**CLMP1 (Protein CLMP1), Arabidopsis thaliana**

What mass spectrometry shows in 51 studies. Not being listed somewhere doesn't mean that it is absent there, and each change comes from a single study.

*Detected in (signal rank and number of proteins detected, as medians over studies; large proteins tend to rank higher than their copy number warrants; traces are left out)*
embryo — rank 510 of 1900 (1 study)
seedling — rank 1300 of 4500 (16 studies, middle half 1200 to 1800)
whole plant — rank 1400 of 4600 (5 studies, 1300 to 2000)
shoot — rank 1400 of 4400 (5 studies, 930 to 2200)
mature pollen — rank 1400 of 3700 (1 study)
leaf — rank 1300 of 3100 (5 studies, 1100 to 1500)
root — rank 2200 of 6600 (5 studies, 1800 to 2500)
cell suspension culture — rank 2000 of 4800 (1 study)
rosette — rank 1700 of 3100 (4 studies, 830 to 2600)
cultured cells — rank 1900 of 3500 (3 studies, 1100 to 2300)
seed — rank 2800 of 7800 (1 study)

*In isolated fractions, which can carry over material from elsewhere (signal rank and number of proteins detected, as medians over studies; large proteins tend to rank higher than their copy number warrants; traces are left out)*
leaf, cell wall — rank 120 of 2300 (1 study)
chloroplasts — rank 340 of 3700 (1 study)
cell suspension culture, soluble fraction — rank 1600 of 6000 (1 study)

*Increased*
Arabidopsis thaliana suspension cell cultures; phosphate vs phosphate-starved: 1.6× (n=4)
rosette leaves of hydroponically grown Arabidopsis thaliana Col-0 plants; iron deficiency vs control: 1.5× (n=4)
rosette leaves of hydroponically grown Arabidopsis thaliana Col-0 plants; simultaneous copper and iron deficiency vs control: 1.9× (n=4)
leaves of 28-day-old Arabidopsis thaliana plants; pNHP1 line vs wild type: 1.6× (n=3)
leaves of 28-day-old Arabidopsis thaliana plants; pNHP2 line vs wild type: 1.7× (n=3)
seeds of Arabidopsis thaliana Col-0; 48 h vs 26 h after imbibition: 6× (n=3)
seeds of Arabidopsis thaliana accession Col-0; imbibed (48 h) vs after-ripened seeds, monosomal fraction: 3.5× (n=3)
seedlings of Arabidopsis thaliana Col-0; 150 mM NaCl for 2 days vs untreated, in Col-0: 1.8× (n=3)

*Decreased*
seeds of Arabidopsis thaliana accession Cvi-0 vs seeds of Arabidopsis thaliana accession Col-0; Cvi-0 vs Col-0, imbibed seeds, monosomal fraction: 2.2× (n=3)
6-day-old Arabidopsis thaliana Col-0 seedlings; lincomycin vs untreated, in Col-0: 1.7× (n=3)
Arabidopsis thaliana Col-0 plants; carbon starvation vs control with carbon: 3.7× (n=4)
Arabidopsis thaliana Col-0 plants; nitrogen starvation vs control with nitrogen: 3.1× (n=4)
Arabidopsis thaliana plants; carbon starvation vs control with carbon, in atg5 knockout: 3.9× (n=4)
Arabidopsis thaliana plants; nitrogen starvation vs control with nitrogen, in atg5 knockout: 3.4× (n=4); this study has 4 more such comparisons

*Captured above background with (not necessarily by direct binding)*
anti-GFP pull-downs from leaves of adult Arabidopsis thaliana plants inoculated with Pseudomonas syringae pv. tomato DC3000 hrcC-; YFP-RH3 pull-down vs untransformed control, Pst DC3000 hrcC- inoculated: 11× (n=3)
anti-GFP pull-downs from leaves of adult Arabidopsis thaliana plants inoculated with Pseudomonas syringae pv. tomato DC3000 (HopZ1a); YFP-RH3 pull-down vs untransformed control, Pst DC3000 (HopZ1a) inoculated: 8.2× (n=3)
streptavidin pull-downs from 7-day-old Arabidopsis thaliana seedlings expressing TurboID-Venus-ROP6 vs streptavidin pull-downs from 7-day-old Arabidopsis thaliana seedlings expressing TurboID-YFP; TurboID-ROP6 pull-down vs TurboID-YFP alone, both IAA-treated: 3.8× (n=3)